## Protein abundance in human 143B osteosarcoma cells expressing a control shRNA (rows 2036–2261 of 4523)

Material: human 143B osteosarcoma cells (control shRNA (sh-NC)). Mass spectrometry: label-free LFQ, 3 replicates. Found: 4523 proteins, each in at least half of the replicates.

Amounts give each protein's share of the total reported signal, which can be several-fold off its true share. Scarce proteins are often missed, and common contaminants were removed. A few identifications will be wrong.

rank	gene name	name	share (ppm)	detected in
2036	CCNB1	G2/mitotic-specific cyclin-B1	71	3/3
2037	RPRD1A	Regulation of nuclear pre-mRNA domain-containing protein 1A	71	3/3
2038	DCXR	L-xylulose reductase	71	3/3
2039	TPD52	Tumor protein D52	71	3/3
2040	CTNNB1	Catenin beta-1	71	3/3
2041	PTPN11	Tyrosine-protein phosphatase non-receptor type 11	71	3/3
2042	SDF2	Stromal cell-derived factor 2	71	3/3
2043	PTGR2	Prostaglandin reductase 2	71	3/3
2044	CHM	Rab proteins geranylgeranyltransferase component A 1	71	3/3
2045	ABHD10	Palmitoyl-protein thioesterase ABHD10, mitochondrial	71	3/3
2046	THOC6	THO complex subunit 6	71	3/3
2047	GTPBP1	GTP-binding protein 1	71	3/3
2048	MRPS24	Small ribosomal subunit protein uS3m	71	3/3
2049	ERGIC1	Endoplasmic reticulum-Golgi intermediate compartment protein 1	71	3/3
2050	RCN2	Reticulocalbin-2	71	3/3
2051	LIN54	Protein lin-54 homolog	71	3/3
2052	DNPH1	5-hydroxymethyl-dUMP N-hydrolase	70	3/3
2053	USP10	Ubiquitin carboxyl-terminal hydrolase 10	70	3/3
2054	CTSC	Dipeptidyl peptidase 1	70	3/3
2055	SLC25A13	Electrogenic aspartate/glutamate antiporter SLC25A13, mitochondrial	70	3/3
2056	DRG2	Developmentally-regulated GTP-binding protein 2	70	3/3
2057	RIC8A	Chaperone Ric-8A	70	3/3
2058	PPP1R14B	Protein phosphatase 1 regulatory subunit 14B	70	3/3
2059	LY6K	Lymphocyte antigen 6K	70	3/3
2060	AUP1	Lipid droplet-regulating VLDL assembly factor AUP1	70	3/3
2061	NDC80	Kinetochore protein NDC80 homolog	70	3/3
2062	TBK1	Serine/threonine-protein kinase TBK1	70	3/3
2063	MAN1A2	Mannosyl-oligosaccharide 1,2-alpha-mannosidase IB	70	3/3
2064	MRPL24	Large ribosomal subunit protein uL24m	70	3/3
2065	PLPBP	Pyridoxal phosphate homeostasis protein	70	3/3
2066	XPOT	Exportin-T	70	3/3
2067	NANS	N-acetylneuraminate-9-phosphate synthase	70	3/3
2068	NCOA5	Nuclear receptor coactivator 5	70	3/3
2069	NXN	Nucleoredoxin	70	3/3
2070	PUS7	Pseudouridylate synthase 7 homolog	70	3/3
2071	PPIL4	Peptidyl-prolyl cis-trans isomerase-like 4	70	3/3
2072	EIF2B4	Translation initiation factor eIF2B subunit delta	70	3/3
2073	OVCA2	Esterase OVCA2	70	3/3
2074	IST1	IST1 homolog	70	3/3
2075	NUP160	Nuclear pore complex protein Nup160	70	3/3
2076	BIN3	Bridging integrator 3	69	3/3
2077	PRPF31	U4/U6 small nuclear ribonucleoprotein Prp31	69	3/3
2078	PSME3IP1	PSME3-interacting protein	69	3/3
2079	GSK3B	Glycogen synthase kinase-3 beta	69	3/3
2080	ASPH	Aspartyl/asparaginyl beta-hydroxylase	69	3/3
2081	GNL3L	Guanine nucleotide-binding protein-like 3-like protein	69	3/3
2082	CEBPZ	CCAAT/enhancer-binding protein zeta	69	3/3
2083	PELP1	Proline-, glutamic acid- and leucine-rich protein 1	69	3/3
2084	GNL1	Guanine nucleotide-binding protein-like 1	69	3/3
2085	ACY1	Aminoacylase-1	69	3/3
2086	CAST	Calpastatin	69	3/3
2087	MRPL17	Large ribosomal subunit protein bL17m	69	3/3
2088	RMDN3	Regulator of microtubule dynamics protein 3	69	3/3
2089	SH3KBP1	SH3 domain-containing kinase-binding protein 1	69	3/3
2090	COA1	Cytochrome c oxidase assembly factor 1 homolog	69	3/3
2091	BMS1	Ribosome biogenesis protein BMS1 homolog	69	3/3
2092	UBE2O	(E3-independent) E2 ubiquitin-conjugating enzyme	68	3/3
2093	DR1	Protein Dr1	68	3/3
2094	THOC1	THO complex subunit 1	68	3/3
2095	FAM162A	Protein FAM162A	68	3/3
2096	PYCR2	Pyrroline-5-carboxylate reductase 2	68	3/3
2097	CHMP4A	Charged multivesicular body protein 4a	68	3/3
2098	METTL3	N(6)-adenosine-methyltransferase catalytic subunit METTL3	68	3/3
2099	CNOT3	CCR4-NOT transcription complex subunit 3	68	3/3
2100	EML4	Echinoderm microtubule-associated protein-like 4	68	3/3
2101	CCDC50	Coiled-coil domain-containing protein 50	68	3/3
2102	CDC42BPB	Serine/threonine-protein kinase MRCK beta	68	3/3
2103	IRF2BPL	Probable E3 ubiquitin-protein ligase IRF2BPL	68	3/3
2104	TJP1	Tight junction protein 1	68	3/3
2105	RBBP5	Retinoblastoma-binding protein 5	68	3/3
2106	MRPL50	Large ribosomal subunit protein mL50	68	3/3
2107	PPP4R1	Serine/threonine-protein phosphatase 4 regulatory subunit 1	68	3/3
2108	ATP6V1H	V-type proton ATPase subunit H	68	3/3
2109	RTF1	RNA polymerase-associated protein RTF1 homolog	68	3/3
2110	WAPL	Wings apart-like protein homolog	68	3/3
2111	ESF1	ESF1 homolog	68	3/3
2112	TXNRD2	Thioredoxin reductase 2, mitochondrial	68	2/3
2113	CLASP1	CLIP-associating protein 1	67	3/3
2114	CROCC	Rootletin	67	2/3
2115	SKIC2	Superkiller complex protein 2	67	3/3
2116	TM9SF2	Transmembrane 9 superfamily member 2	67	3/3
2117	RIOK1	Serine/threonine-protein kinase RIO1	67	3/3
2118	VPS4B	Vacuolar protein sorting-associated protein 4B	67	3/3
2119	CPSF3	Cleavage and polyadenylation specificity factor subunit 3	67	3/3
2120	CRABP2	Cellular retinoic acid-binding protein 2	67	3/3
2121	POU2F1/POU2F2	POU domain, class 2, transcription factor 1	67	3/3
2122	SCAF4	SR-related and CTD-associated factor 4	67	3/3
2123	NEK9	Serine/threonine-protein kinase Nek9	67	3/3
2124	NDUFA13	NADH dehydrogenase [ubiquinone] 1 alpha subcomplex subunit 13	67	3/3
2125	PPP1R7	Protein phosphatase 1 regulatory subunit 7	67	3/3
2126	PRPF38B	Pre-mRNA-splicing factor 38B	67	3/3
2127	HGS	Hepatocyte growth factor-regulated tyrosine kinase substrate	67	3/3
2128	ABI1	Abl interactor 1	67	3/3
2129	GNE	Bifunctional UDP-N-acetylglucosamine 2-epimerase/N-acetylmannosamine kinase	67	3/3
2130	NDRG1	Protein NDRG1	66	3/3
2131	TIMM21	Mitochondrial import inner membrane translocase subunit Tim21	66	3/3
2132	SP3	Transcription factor Sp3	66	3/3
2133	SDE2	Splicing regulator SDE2	66	3/3
2134	MLEC	Malectin	66	3/3
2135	C11orf98	Uncharacterized protein C11orf98	66	3/3
2136	NDUFA3	NADH dehydrogenase [ubiquinone] 1 alpha subcomplex subunit 3	66	3/3
2137	HSPA4L	Heat shock 70 kDa protein 4L	66	3/3
2138	FNTB	Protein farnesyltransferase subunit beta	66	3/3
2139	RMDN1	Regulator of microtubule dynamics protein 1	66	3/3
2140	CRYZ	Quinone oxidoreductase	66	3/3
2141	NUP58	Nucleoporin p58/p45	66	3/3
2142	MEMO1	Protein MEMO1	66	3/3
2143	SYNE1	Nesprin-1	66	3/3
2144	NUP88	Nuclear pore complex protein Nup88	66	3/3
2145	MYO5A	Unconventional myosin-Va	66	3/3
2146	CCDC86	Coiled-coil domain-containing protein 86	66	3/3
2147	RAB12	Ras-related protein Rab-12	66	3/3
2148	PLD1	Phospholipase D1	66	2/3
2149	UTP11	Probable U3 small nucleolar RNA-associated protein 11	66	3/3
2150	SUPT6H	Transcription elongation factor SPT6	66	3/3
2151	VPS28	Vacuolar protein sorting-associated protein 28 homolog	66	3/3
2152	EMC8	ER membrane protein complex subunit 8	66	3/3
2153	IDH3B	Isocitrate dehydrogenase [NAD] subunit beta, mitochondrial	65	3/3
2154	EDC3	Enhancer of mRNA-decapping protein 3	65	3/3
2155	COMT	Catechol O-methyltransferase	65	3/3
2156	DIDO1	Death-inducer obliterator 1	65	3/3
2157	NOB1	RNA-binding protein NOB1	65	3/3
2158	TAF10	Transcription initiation factor TFIID subunit 10	65	3/3
2159	MAGT1	Dolichyl-diphosphooligosaccharide--protein glycosyltransferase subunit MAGT1	65	3/3
2160	SNX5	Sorting nexin-5	65	3/3
2161	MRPS23	Small ribosomal subunit protein mS23	65	3/3
2162	RNPS1	RNA-binding protein with serine-rich domain 1	65	3/3
2163	RELCH	RAB11-binding protein RELCH	65	3/3
2164	ELMO2	Engulfment and cell motility protein 2	65	3/3
2165	ACAA1	3-ketoacyl-CoA thiolase, peroxisomal	65	3/3
2166	MRPS25	Small ribosomal subunit protein mS25	65	3/3
2167	MGAT5	Alpha-1,6-mannosylglycoprotein 6-beta-N-acetylglucosaminyltransferase A	65	3/3
2168	PSPH	Phosphoserine phosphatase	65	3/3
2169	PEF1	Peflin	65	3/3
2170	DNPEP	Aspartyl aminopeptidase	65	3/3
2171	FHOD1	FH1/FH2 domain-containing protein 1	65	3/3
2172	FKBP10	Peptidyl-prolyl cis-trans isomerase FKBP10	64	3/3
2173	ARF5	ADP-ribosylation factor 5	64	3/3
2174	ILKAP	Integrin-linked kinase-associated serine/threonine phosphatase 2C	64	3/3
2175	WWTR1	WW domain-containing transcription regulator protein 1	64	3/3
2176	RNF114	E3 ubiquitin-protein ligase RNF114	64	3/3
2177	TPMT	Thiopurine S-methyltransferase	64	3/3
2178	DDAH1	N(G),N(G)-dimethylarginine dimethylaminohydrolase 1	64	3/3
2179	DHODH	Dihydroorotate dehydrogenase (quinone), mitochondrial	64	3/3
2180	SFXN4	Sideroflexin-4	64	3/3
2181	PPME1	Protein phosphatase methylesterase 1	64	3/3
2182	OGFOD1	Prolyl 3-hydroxylase OGFOD1	64	3/3
2183	PNPO	Pyridoxine-5'-phosphate oxidase	64	3/3
2184	TMX3	Protein disulfide-isomerase TMX3	64	3/3
2185	SPRY4	Protein sprouty homolog 4	64	3/3
2186	HLA-B	HLA class I histocompatibility antigen, B alpha chain	64	3/3
2187	CD99	CD99 antigen	64	2/3
2188	SPTLC1	Serine palmitoyltransferase 1	63	3/3
2189	RABGEF1	Rab5 GDP/GTP exchange factor	63	3/3
2190	SMPD4	Sphingomyelin phosphodiesterase 4	63	3/3
2191	BLVRA	Biliverdin reductase A	63	3/3
2192	VPS29	Vacuolar protein sorting-associated protein 29	63	2/3
2193	RIOX2	Ribosomal oxygenase 2	63	3/3
2194	RANBP6	Ran-binding protein 6	63	3/3
2195	RIOX1	Ribosomal oxygenase 1	63	3/3
2196	SH3BP1	SH3 domain-binding protein 1	63	3/3
2197	ZPR1	Zinc finger protein ZPR1	63	3/3
2198	GSDME	Gasdermin-E	63	3/3
2199	CMC2	COX assembly mitochondrial protein 2 homolog	63	3/3
2200	ACSS1	Acetyl-coenzyme A synthetase 2-like, mitochondrial	63	3/3
2201	ZNF326	DBIRD complex subunit ZNF326	63	3/3
2202	SEPHS1	Selenide, water dikinase 1	63	3/3
2203	ENOPH1	Enolase-phosphatase E1	63	3/3
2204	TRMT10C	tRNA methyltransferase 10 homolog C	63	3/3
2205	STK10	Serine/threonine-protein kinase 10	63	3/3
2206	POLR2A	DNA-directed RNA polymerase II subunit RPB1	63	3/3
2207	ELP2	Elongator complex protein 2	63	3/3
2208	SMTN	Smoothelin	62	3/3
2209	BID	BH3-interacting domain death agonist	62	3/3
2210	CENPV	Centromere protein V	62	3/3
2211	UHRF2	E3 ubiquitin-protein ligase UHRF2	62	3/3
2212	DCAF13	DDB1- and CUL4-associated factor 13	62	3/3
2213	ENAH	Protein enabled homolog	62	3/3
2214	USP48	Ubiquitin carboxyl-terminal hydrolase 48	62	3/3
2215	LEO1	RNA polymerase-associated protein LEO1	62	3/3
2216	ARG2	Arginase-2, mitochondrial	62	3/3
2217	DSG2	Desmoglein-2	62	3/3
2218	SLC25A12	Electrogenic aspartate/glutamate antiporter SLC25A12, mitochondrial	62	3/3
2219	TP53BP2	Apoptosis-stimulating of p53 protein 2	62	3/3
2220	ZW10	Centromere/kinetochore protein zw10 homolog	62	3/3
2221	SRCAP	Helicase SRCAP	62	3/3
2222	NLN	Neurolysin, mitochondrial	62	3/3
2223	RNASEH2C	Ribonuclease H2 subunit C	62	3/3
2224	SRPK1	SRSF protein kinase 1	62	3/3
2225	CCNT1	Cyclin-T1	62	3/3
2226	KIF20A	Kinesin-like protein KIF20A	62	3/3
2227	SEC11A	Signal peptidase complex catalytic subunit SEC11A	62	3/3
2228	GLUL	Glutamine synthetase	62	3/3
2229	DPF2	Zinc finger protein ubi-d4	61	3/3
2230	CYB5R2	NADH-cytochrome b5 reductase 2	61	3/3
2231	FAHD1	Oxaloacetate tautomerase FAHD1, mitochondrial	61	3/3
2232	KPNA6	Importin subunit alpha-7	61	3/3
2233	FECH	Ferrochelatase, mitochondrial	61	3/3
2234	NELFB	Negative elongation factor B	61	3/3
2235	NOL9	Polynucleotide 5'-hydroxyl-kinase NOL9	61	3/3
2236	POGZ	Pogo transposable element with ZNF domain	61	3/3
2237	SNX12	Sorting nexin-12	61	3/3
2238	DDX27	Probable ATP-dependent RNA helicase DDX27	61	3/3
2239	KPNA1	Importin subunit alpha-5	61	3/3
2240	RPS6KA3	Ribosomal protein S6 kinase alpha-3	61	3/3
2241	SS18	Protein SSXT	61	3/3
2242	UBE2Z	Ubiquitin-conjugating enzyme E2 Z	61	3/3
2243	SOAT1	Sterol O-acyltransferase 1	61	3/3
2244	ALG1	Chitobiosyldiphosphodolichol beta-mannosyltransferase	61	3/3
2245	MPST	3-mercaptopyruvate sulfurtransferase	61	3/3
2246	BLVRB	Flavin reductase (NADPH)	61	3/3
2247	GLRX	Glutaredoxin-1	61	3/3
2248	NUDCD3	NudC domain-containing protein 3	61	3/3
2249	NCSTN	Nicastrin	61	3/3
2250	RABGGTB	Geranylgeranyl transferase type-2 subunit beta	60	3/3
2251	AVL9	Late secretory pathway protein AVL9 homolog	60	3/3
2252	VIRMA	Protein virilizer homolog	60	3/3
2253	MAFK	Transcription factor MafK	60	3/3
2254	ANXA4	Annexin A4	60	3/3
2255	KYAT3	Kynurenine--oxoglutarate transaminase 3	60	3/3
2256	NUP54	Nucleoporin p54	60	3/3
2257	ATG4B	Cysteine protease ATG4B	60	3/3
2258	SAR1B	Small COPII coat GTPase SAR1B	60	3/3
2259	SCYL1	N-terminal kinase-like protein	60	3/3
2260	BYSL	Bystin	60	3/3
2261	EXOSC4	Exosome complex component RRP41	60	3/3